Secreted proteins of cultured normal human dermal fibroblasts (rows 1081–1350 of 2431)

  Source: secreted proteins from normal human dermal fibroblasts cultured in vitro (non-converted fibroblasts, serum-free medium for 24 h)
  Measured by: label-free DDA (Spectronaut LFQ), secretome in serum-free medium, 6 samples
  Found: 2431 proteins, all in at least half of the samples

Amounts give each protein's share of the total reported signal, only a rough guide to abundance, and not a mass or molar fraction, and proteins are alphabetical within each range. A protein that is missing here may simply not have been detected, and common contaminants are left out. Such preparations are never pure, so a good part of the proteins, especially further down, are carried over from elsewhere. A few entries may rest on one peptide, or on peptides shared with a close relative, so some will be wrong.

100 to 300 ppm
gene name	protein id	name	known location
ACAT2	Q9BWD1	Acetyl-CoA acetyltransferase, cytosolic	cytoplasm and cytosol
ALYREF	Q86V81	THO complex subunit 4	nucleus and cytoplasm
BTF3L4	Q96K17	Transcription factor BTF3 homolog 4	
CCDC25	Q86WR0	Coiled-coil domain-containing protein 25	cell membrane and endomembrane system
EIF2S1	P05198	Eukaryotic translation initiation factor 2 subunit 1	cytoplasm and stress granule
ENAH	Q8N8S7	Protein enabled homolog	cytoplasm and cytoskeleton
EPS15L1	Q9UBC2	Epidermal growth factor receptor substrate 15-like 1	cell membrane and nucleus
FARP1	Q9Y4F1	FERM, ARHGEF and pleckstrin domain-containing protein 1	cell membrane and synapse
FLRT2	O43155	Leucine-rich repeat transmembrane protein FLRT2	cell membrane and endoplasmic reticulum
HIP1	O00291	Huntingtin-interacting protein 1	cytoplasm and nucleus
HNRNPU	Q00839	Heterogeneous nuclear ribonucleoprotein U	nucleus and chromosome
ITGA3	P26006	Integrin alpha-3	cell membrane and cell projection
JPT1	Q9UK76	Jupiter microtubule associated homolog 1	nucleus and cytoplasm
KHDRBS1	Q07666	KH domain-containing, RNA-binding, signal transduction-associated protein 1	nucleus and cytoplasm
LRRC59	Q96AG4	Leucine-rich repeat-containing protein 59	microsome membrane and endoplasmic reticulum
NAGA	P17050	Alpha-N-acetylgalactosaminidase	lysosome
NEDD8	Q15843	Ubiquitin-like protein NEDD8	nucleus
PLTP	P55058	Phospholipid transfer protein	secreted and nucleus
POFUT1	Q9H488	GDP-fucose protein O-fucosyltransferase 1	endoplasmic reticulum
PPP1CA	P62136	Serine/threonine-protein phosphatase PP1-alpha catalytic subunit	cytoplasm and nucleus
PSMD12	O00232	26S proteasome non-ATPase regulatory subunit 12	
PTPRF	P10586	Receptor-type tyrosine-protein phosphatase F	membrane
RAB5C	P51148	Ras-related protein Rab-5C	cell membrane and early endosome membrane
RPL6	Q02878	Large ribosomal subunit protein eL6	cytoplasm and cytosol
RTN3	O95197	Reticulon-3	endoplasmic reticulum and Golgi
SNX6	Q9UNH7	Sorting nexin-6	early endosome and early endosome membrane
STX12	Q86Y82	Syntaxin-12	endosome membrane and Golgi
TMED10	P49755	Transmembrane emp24 domain-containing protein 10	endoplasmic reticulum and Golgi
WFS1	O76024	Wolframin	endoplasmic reticulum and cytoplasmic vesicle

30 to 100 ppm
symbol	protein id	name	known location
ABHD14A-ACY1	A0A1B0GW23	N-acyl-aliphatic-L-amino acid amidohydrolase	
ACYP1	P07311	Acylphosphatase-1	
ADA	A0A8Q3SI46	Adenosine deaminase	
ADAM17	P78536	Disintegrin and metalloproteinase domain-containing protein 17	cell membrane
ADK	P55263	Adenosine kinase	nucleus and cytoplasm
ADPRS	Q9NX46	ADP-ribosylhydrolase ARH3	nucleus and cytoplasm
AIDA	Q96BJ3	Axin interactor, dorsalization-associated protein	
AK5	Q9Y6K8	Adenylate kinase isoenzyme 5	cytoplasm
ANP32B	Q92688	Acidic leucine-rich nuclear phosphoprotein 32 family member B	nucleus and cytoplasm
AP1B1	Q10567	AP-1 complex subunit beta-1	Golgi and cytoplasmic vesicle
AP2A2	O94973	AP-2 complex subunit alpha-2	cell membrane and membrane
APEH	P13798	Acylamino-acid-releasing enzyme	cytoplasm
API5	Q9BZZ5	Apoptosis inhibitor 5	nucleus and cytoplasm
APMAP	Q9HDC9	Adipocyte plasma membrane-associated protein	membrane
ARPC5L	Q9BPX5	Actin-related protein 2/3 complex subunit 5-like protein	cytoplasm and cytoskeleton
ATL3	Q6DD88	Atlastin-3	endoplasmic reticulum
ATP6V1C1	P21283	V-type proton ATPase subunit C 1	cytoplasmic vesicle and secretory vesicle
ATP6V1D	Q9Y5K8	V-type proton ATPase subunit D	membrane and cytoplasmic vesicle
B3GNT9	Q6UX72	UDP-GlcNAc:betaGal beta-1,3-N-acetylglucosaminyltransferase 9	Golgi
B4E1Z4	B4E1Z4	Complement C2	
B4GALT5	O43286	Beta-1,4-galactosyltransferase 5	Golgi
BOLA2	Q9H3K6	BolA-like protein 2	cytoplasm and nucleus
BPNT1	O95861	3'(2'),5'-bisphosphate nucleotidase 1	
BROX	Q5VW32	BRO1 domain-containing protein BROX	nucleus
CA12	O43570	Carbonic anhydrase 12	membrane and cell membrane
CAB39	Q9Y376	Calcium-binding protein 39	cytoplasm
CAD	P27708	Multifunctional protein CAD	cytoplasm and nucleus
CBX3	Q13185	Chromobox protein homolog 3	nucleus
CCN3	P48745	CCN family member 3	secreted and cytoplasm
CCS	O14618	Copper chaperone for superoxide dismutase	cytoplasm
CHMP4B	Q9H444	Charged multivesicular body protein 4b	cytoplasm and cytosol
CLIC2	O15247	Chloride intracellular channel protein 2	cytoplasm and membrane
CLMP	Q9H6B4	CXADR-like membrane protein	cell junction and tight junction
CMBL	Q96DG6	Carboxymethylenebutenolidase homolog	cytoplasm and cytosol
CNP	P09543	2',3'-cyclic-nucleotide 3'-phosphodiesterase	membrane and melanosome
COL15A1	P39059	Collagen alpha-1(XV) chain	secreted and extracellular space
COPS2	P61201	COP9 signalosome complex subunit 2	cytoplasm and nucleus
COPS8	Q99627	COP9 signalosome complex subunit 8	cytoplasm and nucleus
CPE	P16870	Carboxypeptidase E	cytoplasmic vesicle and secretory vesicle
CRKL	P46109	Crk-like protein	
CRYL1	Q9Y2S2	Lambda-crystallin homolog	cytoplasm
CTNNA1	P35221	Catenin alpha-1	cytoplasm and cytoskeleton
CYCS	P99999	Cytochrome c	mitochondrion
CYFIP1	Q7L576	Cytoplasmic FMR1-interacting protein 1	cytoplasm and perinuclear region
DAB2	P98082	Disabled homolog 2	cytoplasm and cytoplasmic vesicle
DBNL	Q9UJU6	Drebrin-like protein	cytoplasm and cytoskeleton
DDRGK1	Q96HY6	DDRGK domain-containing protein 1	endoplasmic reticulum
DLG1	A0A0C4DFT3	Discs large MAGUK scaffold protein 1	
DNAJA1	P31689	DnaJ homolog subfamily A member 1	membrane and cytoplasm
DNAJC10	Q8IXB1	DnaJ homolog subfamily C member 10	endoplasmic reticulum
DNPEP	Q9ULA0	Aspartyl aminopeptidase	cytoplasm
DNPH1	O43598	5-hydroxymethyl-dUMP N-hydrolase	cytoplasm and nucleus
DSP	P15924	Desmoplakin	cell junction and desmosome
ECE1	P42892	Endothelin-converting enzyme 1	cell membrane
EDF1	O60869	Endothelial differentiation-related factor 1	cytoplasm and nucleus
EDIL3	O43854	EGF-like repeat and discoidin I-like domain-containing protein 3	secreted
EFHD2	Q96C19	EF-hand domain-containing protein D2	membrane raft
EGFR	P00533	Epidermal growth factor receptor	cell membrane and endoplasmic reticulum
EIF2S3	P41091	Eukaryotic translation initiation factor 2 subunit 3	cytoplasm and cytosol
EIF3B	P55884	Eukaryotic translation initiation factor 3 subunit B	cytoplasm and stress granule
EIF3C	Q99613	Eukaryotic translation initiation factor 3 subunit C	cytoplasm
EIF3F	O00303	Eukaryotic translation initiation factor 3 subunit F	cytoplasm
EIF3G	O75821	Eukaryotic translation initiation factor 3 subunit G	cytoplasm and nucleus
EIF3M	Q7L2H7	Eukaryotic translation initiation factor 3 subunit M	cytoplasm
EIF4A2	Q14240	Eukaryotic initiation factor 4A-II	
EIF4E	P06730	Eukaryotic translation initiation factor 4E	cytoplasm and p-body
EIF5	P55010	Eukaryotic translation initiation factor 5	cytoplasm
ELAVL1	Q15717	ELAV-like protein 1	cytoplasm and nucleus
EPHX1	P07099	Epoxide hydrolase 1	microsome membrane and endoplasmic reticulum
ESD	P10768	S-formylglutathione hydrolase	cytoplasm and cytoplasmic vesicle
ETF1	P62495	Eukaryotic peptide chain release factor subunit 1	cytoplasm
FAM114A1	Q8IWE2	Protein NOXP20	cytoplasm
FAM180A	Q6UWF9	Protein FAM180A	secreted
FAM20A	Q96MK3	Pseudokinase FAM20A	secreted and Golgi
FAM234A	Q9H0X4	Protein FAM234A	membrane
FHL2	Q14192	Four and a half LIM domains protein 2	cytoplasm and nucleus
FKBP14	Q9NWM8	Peptidyl-prolyl cis-trans isomerase FKBP14	endoplasmic reticulum
FRAS1	Q86XX4	Extracellular matrix organizing protein FRAS1	cell membrane
FTO	Q9C0B1	Alpha-ketoglutarate-dependent dioxygenase FTO	nucleus and cytoplasm
FUBP1	Q96AE4	Far upstream element-binding protein 1	nucleus
G3BP2	Q9UN86	Ras GTPase-activating protein-binding protein 2	cytoplasm and stress granule
GALC	P54803	Galactocerebrosidase	lysosome
GART	P22102	Trifunctional purine biosynthetic protein adenosine-3	
GBP1	P32455	Guanylate-binding protein 1	cytoplasmic vesicle membrane and Golgi
GIPC1	O14908	PDZ domain-containing protein GIPC1	cytoplasm and membrane
GJA1	P17302	Gap junction alpha-1 protein	cell membrane and cell junction
GLUD1	P00367	Glutamate dehydrogenase 1, mitochondrial	mitochondrion and endoplasmic reticulum
GNAI2	P04899	Guanine nucleotide-binding protein G(i) subunit alpha-2	cytoplasm and cytoskeleton
GNAS	P63092	Guanine nucleotide-binding protein G(s) subunit alpha isoforms short	cell membrane
GNG12	Q9UBI6	Guanine nucleotide-binding protein G(I)/G(S)/G(O) subunit gamma-12	cell membrane
GOT2	P00505	Aspartate aminotransferase, mitochondrial	mitochondrion and cell membrane
GPC4	O75487	Glypican-4	cell membrane and secreted
GPC6	Q9Y625	Glypican-6	cell membrane and secreted
GSDME	O60443	Gasdermin-E	cell membrane and cytoplasm
GYG1	P46976	Glycogenin-1	cytoplasm and nucleus
H1-4/H1-3/H1-2	P10412	Histone H1.4	nucleus and chromosome
HAPLN3	Q96S86	Hyaluronan and proteoglycan link protein 3	secreted and extracellular space
HEG1	Q9ULI3	Protein HEG homolog 1	cell membrane and cell junction
HNRNPL	P14866	Heterogeneous nuclear ribonucleoprotein L	nucleus and nucleoplasm
HSBP1	O75506	Heat shock factor-binding protein 1	nucleus
HSPA2	P54652	Heat shock-related 70 kDa protein 2	cytoplasm and cytoskeleton
IARS1	P41252	Isoleucine--tRNA ligase, cytoplasmic	cytoplasm and cytosol
IDS	P22304	Iduronate 2-sulfatase	lysosome
IFI30	P13284	Gamma-interferon-inducible lysosomal thiol reductase	secreted and lysosome
IMPA1	P29218	Inositol monophosphatase 1	cytoplasm
IPO7	O95373	Importin-7	cytoplasm and nucleus
IPO9	Q96P70	Importin-9	cytoplasm and nucleus
ITGAV	P06756	Integrin alpha-V	cell membrane and cell junction
ITM2B	Q9Y287	Integral membrane protein 2B	Golgi and cell membrane
KPNA4	O00629	Importin subunit alpha-3	cytoplasm and nucleus
LACTB2	Q53H82	Endoribonuclease LACTB2	mitochondrion
LAMTOR3	Q9UHA4	Ragulator complex protein LAMTOR3	late endosome membrane
LANCL1	O43813	Glutathione S-transferase LANCL1	cytoplasm and cell membrane
LHPP	Q9H008	Phospholysine phosphohistidine inorganic pyrophosphate phosphatase	cytoplasm and nucleus
LIN7A	O14910	Protein lin-7 homolog A	cell membrane and basolateral cell membrane
LMCD1	Q9NZU5	LIM and cysteine-rich domains protein 1	cytoplasm and nucleus
LMNB1	P20700	Lamin-B1	nucleus
LPP	Q93052	Lipoma-preferred partner	nucleus and cytoplasm
LRRC32	Q14392	Transforming growth factor beta activator LRRC32	cell membrane and cell surface
LRRFIP2	Q9Y608	Leucine-rich repeat flightless-interacting protein 2	
LSM8	O95777	U6 snRNA-associated Sm-like protein LSm8	nucleus
MAGOH/MAGOHB	P61326	Protein mago nashi homolog	nucleus and cytoplasm
MAN2A1	Q16706	Alpha-mannosidase 2	Golgi
MAP1S	Q66K74	Microtubule-associated protein 1S	nucleus and cytoplasm
MAP2K1	Q02750	Dual specificity mitogen-activated protein kinase kinase 1	cytoplasm and cytoskeleton
MGAT1	P26572	Alpha-1,3-mannosyl-glycoprotein 2-beta-N-acetylglucosaminyltransferase	Golgi and cytoplasm
MGAT4B	Q9UQ53	Alpha-1,3-mannosyl-glycoprotein 4-beta-N-acetylglucosaminyltransferase B	Golgi
MMP11	P24347	Stromelysin-3	secreted and extracellular space
MPRIP	Q6WCQ1	Myosin phosphatase Rho-interacting protein	cytoplasm and cytoskeleton
MTAP	Q13126	S-methyl-5'-thioadenosine phosphorylase	cytoplasm and nucleus
MYL6B	P14649	Myosin light chain 6B	
MYO1C	O00159	Unconventional myosin-Ic	cytoplasm and nucleus
NASP	P49321	Nuclear autoantigenic sperm protein	cytoplasm and nucleus
NDNF	Q8TB73	Protein NDNF	secreted
NECTIN2	Q92692	Nectin-2	cell membrane
NEGR1	Q7Z3B1	Neuronal growth regulator 1	cell membrane
NQO1	P15559	NAD(P)H dehydrogenase [quinone] 1	cytoplasm and cytosol
NRDC	O43847	Nardilysin	mitochondrion and cell projection
NT5C2	P49902	Cytosolic purine 5'-nucleotidase	cytoplasm and cytosol
NUDT9	Q9BW91	ADP-ribose pyrophosphatase, mitochondrial	mitochondrion
OPTN	Q96CV9	Optineurin	cytoplasm and perinuclear region
OS9	Q13438	Protein OS-9	endoplasmic reticulum
PACSIN2	Q9UNF0	Protein kinase C and casein kinase substrate in neurons protein 2	cytoplasm and cytoskeleton
PAFAH1B3	Q15102	Platelet-activating factor acetylhydrolase IB subunit alpha1	cytoplasm
PCDHGA4	Q9Y5G9	Protocadherin gamma-A4	cell membrane
PCSK9	Q8NBP7	Proprotein convertase subtilisin/kexin type 9	cytoplasm and secreted
PDGFC	Q9NRA1	Platelet-derived growth factor C	cytoplasm and cytosol
PDGFD	Q9GZP0	Platelet-derived growth factor D	secreted
PDGFRA	P16234	Platelet-derived growth factor receptor alpha	cell membrane and cell projection
PFDN1	O60925	Prefoldin subunit 1	
PFDN4	Q9NQP4	Prefoldin subunit 4	nucleus and cytoplasm
PICALM	Q13492	Phosphatidylinositol-binding clathrin assembly protein	cell membrane and membrane
PIN1	Q13526	Peptidyl-prolyl cis-trans isomerase NIMA-interacting 1	nucleus and cytoplasm
PITHD1	Q9GZP4	PITH domain-containing protein 1	cytoplasm
PLAC9	Q5JTB6	Placenta-specific protein 9	secreted
PLSCR3	Q9NRY6	Phospholipid scramblase 3	mitochondrion and nucleus
PLXDC2	Q6UX71	Plexin domain-containing protein 2	membrane
PLXNB2	O15031	Plexin-B2	cell membrane
PPA2	Q9H2U2	Inorganic pyrophosphatase 2, mitochondrial	mitochondrion
PPM1F	P49593	Protein phosphatase 1F	
PPP1R18	Q6NYC8	Phostensin	cytoplasm and cytoskeleton
PRELP	P51888	Prolargin	secreted and extracellular space
PRKACA	P17612	cAMP-dependent protein kinase catalytic subunit alpha	cytoplasm and cell membrane
PRKAR2A	P13861	cAMP-dependent protein kinase type II-alpha regulatory subunit	cytoplasm and cell membrane
PSMB8	P28062	Proteasome subunit beta type-8	cytoplasm and nucleus
PSMC5	P62195	26S proteasome regulatory subunit 8	cytoplasm and nucleus
PSMC6	P62333	26S proteasome regulatory subunit 10B	cytoplasm and nucleus
PSMD14	O00487	26S proteasome non-ATPase regulatory subunit 14	
PSMD7	P51665	26S proteasome non-ATPase regulatory subunit 7	
PTPRS	Q13332	Receptor-type tyrosine-protein phosphatase S	cell membrane and cell projection
PUF60	Q9UHX1	Poly(U)-binding-splicing factor PUF60	nucleus
PURA	Q00577	Transcriptional activator protein Pur-alpha	nucleus
PVR	P15151	Poliovirus receptor	cell membrane and secreted
RAB2A	P61019	Ras-related protein Rab-2A	endoplasmic reticulum and melanosome
RALA	P11233	Ras-related protein Ral-A	cell membrane and cleavage furrow
RBM3	P98179	RNA-binding protein 3	nucleus and cytoplasm
RPL11	P62913	Large ribosomal subunit protein uL5	nucleus and nucleolus
RPL13	P26373	Large ribosomal subunit protein eL13	cytoplasm
RPL22	P35268	Large ribosomal subunit protein eL22	cytoplasm
RPL23A	P62750	Large ribosomal subunit protein uL23	cytoplasm and nucleus
RPL26	P61254	Large ribosomal subunit protein uL24	cytoplasm
RPL27	P61353	Large ribosomal subunit protein eL27	cytoplasm and cytosol
RPL4	P36578	Large ribosomal subunit protein uL4	cytoplasm
RPL7A	P62424	Large ribosomal subunit protein eL8	cytoplasm
RPS24	P62847	Small ribosomal subunit protein eS24	cytoplasm and nucleus
RPS6	P62753	Small ribosomal subunit protein eS6	cytoplasm and nucleus
RRAGC	Q9HB90	Ras-related GTP-binding protein C	cytoplasm and nucleus
RRAS2	P62070	Ras-related protein R-Ras2	cell membrane and Golgi
RTCB	Q9Y3I0	RNA-splicing ligase RtcB homolog	nucleus and cytoplasm
RUVBL1	Q9Y265	RuvB-like 1	nucleus and nucleoplasm
SBDS	Q9Y3A5	Ribosome maturation protein SBDS	cytoplasm and nucleus
SCFD1	Q8WVM8	Sec1 family domain-containing protein 1	cytoplasm and endoplasmic reticulum
SDC2	P34741	Syndecan-2	membrane
SF3B1	O75533	Splicing factor 3B subunit 1	nucleus
SGCD	Q92629	Delta-sarcoglycan	cell membrane and sarcolemma
SGCE	A0A2R8Y448	Sarcoglycan epsilon	
SGTA	O43765	Small glutamine-rich tetratricopeptide repeat-containing protein alpha	cytoplasm and nucleus
SH3PXD2B	A1X283	SH3 and PX domain-containing protein 2B	cytoplasm and cell projection
SIRPA	P78324	Tyrosine-protein phosphatase non-receptor type substrate 1	membrane
SLC16A3	O15427	Monocarboxylate transporter 4	cell membrane and basolateral cell membrane
SLC25A5/SLC25A6	P05141	ADP/ATP translocase 2	mitochondrion and membrane
SLC38A10	Q9HBR0	Solute carrier family 38 member 10	membrane
SLC44A1	Q8WWI5	Choline transporter-like protein 1	cell membrane and mitochondrion
SLIT2	O94813	Slit homolog 2 protein	secreted
SMOC1	Q9H4F8	SPARC-related modular calcium-binding protein 1	secreted and extracellular space
SNRPA	P09012	U1 small nuclear ribonucleoprotein A	nucleus
SNRPB/SNRPN	P14678	Small nuclear ribonucleoprotein-associated proteins B and B'	cytoplasm and cytosol
SNRPD2	P62316	Small nuclear ribonucleoprotein Sm D2	cytoplasm and cytosol
SNX1	Q13596	Sorting nexin-1	endosome membrane and Golgi
SNX17	Q15036	Sorting nexin-17	cytoplasm and early endosome
SNX2	O60749	Sorting nexin-2	early endosome membrane and cell projection
STRN3	Q13033	Striatin-3	cytoplasm and membrane
STXBP1	P61764	Syntaxin-binding protein 1	cytoplasm and cytosol
SUMF2	Q8NBJ7	Inactive C-alpha-formylglycine-generating enzyme 2	endoplasmic reticulum
SUMO1	P63165	Small ubiquitin-related modifier 1	nucleus and cytoplasm
TFRC	P02786	Transferrin receptor protein 1	cell membrane and melanosome
TIPRL	O75663	TIP41-like protein	cytoplasm
TMOD3	Q9NYL9	Tropomodulin-3	cytoplasm and cytoskeleton
TNKS1BP1	Q9C0C2	182 kDa tankyrase-1-binding protein	nucleus and cytoplasm
TNPO1	Q92973	Transportin-1	cytoplasm and nucleus
TNXB	P22105	Tenascin-X	secreted and extracellular space
TOLLIP	Q9H0E2	Toll-interacting protein	cytoplasm and endosome
TPP2	P29144	Tripeptidyl-peptidase 2	cytoplasm and nucleus
TRAPPC3	O43617	Trafficking protein particle complex subunit 3	Golgi and endoplasmic reticulum
TRIP10	Q15642	Cdc42-interacting protein 4	cytoplasm and cytoskeleton
TSG101	Q99816	Tumor susceptibility gene 101 protein	cytoplasm and early endosome membrane
TSPAN3	O60637	Tetraspanin-3	membrane
TUBA4A	P68366	Tubulin alpha-4A chain	cytoplasm and cytoskeleton
UBAP2L	Q14157	Ubiquitin-associated protein 2-like	nucleus and chromosome
UBE2D2	P62837	Ubiquitin-conjugating enzyme E2 D2	
UBLCP1	Q8WVY7	Ubiquitin-like domain-containing CTD phosphatase 1	nucleus
UBQLN1	Q9UMX0	Ubiquilin-1	cytoplasm and nucleus
UBQLN2	Q9UHD9	Ubiquilin-2	cytoplasm and nucleus
UFC1	Q9Y3C8	Ubiquitin-fold modifier-conjugating enzyme 1	
UPF1	Q92900	Regulator of nonsense transcripts 1	cytoplasm and p-body
UROD	P06132	Uroporphyrinogen decarboxylase	cytoplasm and cytosol
USO1	O60763	General vesicular transport factor p115	cytoplasm and cytosol
UTRN	P46939	Utrophin	postsynaptic cell membrane and cytoplasm
VTI1B	Q9UEU0	Vesicle transport through interaction with t-SNAREs homolog 1B	early endosome membrane and late endosome membrane
WNK1	Q9H4A3	Serine/threonine-protein kinase WNK1	cytoplasm and nucleus
YARS1	P54577	Tyrosine--tRNA ligase, cytoplasmic	cytoplasm and nucleus